Macaca mulatta RANBP1 – Ran-specific GTPase-activating protein

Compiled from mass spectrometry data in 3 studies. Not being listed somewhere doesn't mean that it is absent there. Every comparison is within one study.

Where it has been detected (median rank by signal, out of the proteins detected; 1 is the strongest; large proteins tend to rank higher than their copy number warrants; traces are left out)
- pituitary gland [no. 1000 of 7200 (1 study)]
- hypothalamus [no. 1100 of 6100 (1 study)]
- spleen [no. 1200 of 6400 (1 study)]
- superior temporal gyrus [no. 1200 of 6000 (1 study)]
- frontal pole [no. 1200 of 6000 (1 study)]
- duodenum [no. 1200 of 5900 (1 study)]
- uterus [no. 1100 of 4800 (1 study)]
- entorhinal cortex [no. 600 of 1300 (1 study)]
- carotid artery [no. 1200 of 4500 (1 study)]
- fallopian tube [no. 1400 of 6400 (1 study)]
- primary visual cortex [no. 630 of 1200 (1 study)]
- dorsolateral prefrontal cortex [no. 620 of 1100 (1 study)]
- thyroid gland [no. 1700 of 5000 (1 study)]
- heart [no. 1800 of 3300 (1 study)]
- stomach [no. 2900 of 6600 (1 study)]

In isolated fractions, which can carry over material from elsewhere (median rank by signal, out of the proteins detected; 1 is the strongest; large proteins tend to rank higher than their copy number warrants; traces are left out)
- prefrontal cortex, heat-stable fraction [no. 240 of 1200 (1 study)]